**Bos taurus TPPP3 (Tubulin polymerization-promoting protein family member 3) [Q3ZCC8]**

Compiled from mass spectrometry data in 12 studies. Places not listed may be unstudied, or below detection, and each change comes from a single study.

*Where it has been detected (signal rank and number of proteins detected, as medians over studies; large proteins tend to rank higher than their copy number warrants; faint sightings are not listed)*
- rumen wall  no. 65 of 560 (1 study)
- testis  no. 550 of 4400 (1 study)
- skeletal muscle  no. 260 of 590 (2 studies, 150 to 370)
- arcuate nucleus  no. 870 of 4300 (1 study)
- embryo  no. 750 of 1700 (1 study)
- cerebral cortex  no. 750 of 1200 (1 study)
- anterior pituitary  no. 1500 of 3800 (1 study)
- submandibular gland  no. 1700 of 3100 (1 study)
- rumen epithelium  no. 1800 of 3000 (1 study)
- myoblasts  no. 2600 of 4800 (1 study)

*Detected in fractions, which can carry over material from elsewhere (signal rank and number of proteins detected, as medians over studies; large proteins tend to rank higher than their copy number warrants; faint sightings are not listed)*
- oviduct, decellularized extracellular matrix  no. 310 of 2500 (1 study)

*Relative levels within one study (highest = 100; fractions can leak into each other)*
- oviduct decellularized extracellular matrix 100, endometrium decellularized extracellular matrix 32, ovarian medulla decellularized extracellular matrix 7

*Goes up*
- conventional differentiation medium vs undifferentiated myoblasts in myoblast medium — primary bovine myoblast lines derived from skeletal muscle and expanded in culture — 2.1x (n=2)

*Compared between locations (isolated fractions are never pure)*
- endometrium vs oviduct — Bos taurus decellularized extracellular matrix — 3x lower (n=10)